**ZMO0443 (Ribonucleoside-diphosphate reductase subunit beta), Zymomonas mobilis**

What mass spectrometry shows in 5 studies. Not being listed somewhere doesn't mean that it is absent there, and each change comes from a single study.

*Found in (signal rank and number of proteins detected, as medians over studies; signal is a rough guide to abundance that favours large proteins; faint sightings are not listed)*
cultured cells  #510 of 1500 (5 studies, 400 to 760)

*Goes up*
Zymomonas mobilis ZM4 cultures in minimal glucose medium | oxygen exposure for 30 min vs anaerobic time zero | 1.8-fold (n=3)
Zymomonas mobilis ZM4 cultures in minimal glucose medium | oxygen exposure for 60 min vs anaerobic time zero | 2.6-fold (n=3)
Zymomonas mobilis ZM4 cultures in minimal glucose medium | oxygen exposure for 120 min vs anaerobic time zero | 3.2-fold (n=3)
cell pellets of Zymomonas mobilis ZM4 expressing Caulobacter crescentus glycosyl hydrolase GH3 | cellobiose-adapted growth vs glucose growth | 3.2-fold (n=3)
extracellular fraction (culture supernatant) of Zymomonas mobilis ZM4 expressing Caulobacter crescentus glycosyl hydrolase GH3 | cellobiose-adapted growth vs glucose growth | 1.7-fold (n=3)
Zymomonas mobilis ZM4 cells grown in rich medium with glucose | aerobic vs anaerobic growth, rich medium, growth phase | 3.5-fold (n=3)
Zymomonas mobilis ZM4 cells grown in rich medium with glucose | aerobic vs anaerobic growth, rich medium, stationary phase | 3.9-fold (n=3)
Zymomonas mobilis ZM4 cultures grown anaerobically | 50% hydrolysate vs minimal medium | 1.5-fold (n=3)
Zymomonas mobilis ZM4 cultures grown anaerobically | 100% hydrolysate vs minimal medium | 1.6-fold (n=3)
Zymomonas mobilis ZM4 cultures grown anaerobically | 0.3 M ethanol vs untreated minimal medium | 1.5-fold (n=3)
Zymomonas mobilis ZM4 cultures grown anaerobically | 0.6 M ethanol vs untreated minimal medium | 1.7-fold (n=3); this study has 3 more such comparisons